Title: Car13 (Carbonic anhydrase), Rattus norvegicus [B5DFG6]

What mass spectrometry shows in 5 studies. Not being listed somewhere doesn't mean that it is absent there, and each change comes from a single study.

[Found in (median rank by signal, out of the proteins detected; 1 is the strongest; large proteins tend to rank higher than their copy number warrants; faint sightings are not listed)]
NR8383 cells: no. 1900 of 6000 (1 study)
neurointermediate lobe of pituitary: no. 3700 of 7800 (1 study)
bone marrow mesenchymal stromal cells: no. 3700 of 7300 (1 study)
cardiomyocytes: no. 3500 of 5500 (1 study)
spinal cord: no. 4000 of 7100 (1 study)